At5g28220 – ER membrane protein complex subunit 2, Arabidopsis thaliana

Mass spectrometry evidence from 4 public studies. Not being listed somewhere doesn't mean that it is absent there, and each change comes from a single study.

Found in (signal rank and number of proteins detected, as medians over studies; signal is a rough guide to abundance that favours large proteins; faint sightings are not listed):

- root — no. 3600 of 7100 (2 studies, 1900 to 5200)

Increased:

- 10 mM KNO3 vs 1 mM KNO3, in anac mutant, in roots of 11-day-old Arabidopsis thaliana seedlings: 1.7× (n=3)

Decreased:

- Cvi-0 vs Col-0, imbibed seeds, polysomal fraction, in seeds of Arabidopsis thaliana accession Cvi-0 vs seeds of Arabidopsis thaliana accession Col-0: 2.5× (n=3)
- 24 h white light vs 0 h (etiolated), in whole seedlings of Arabidopsis thaliana Col-0 grown 3 days in the dark: 2.8× (n=3)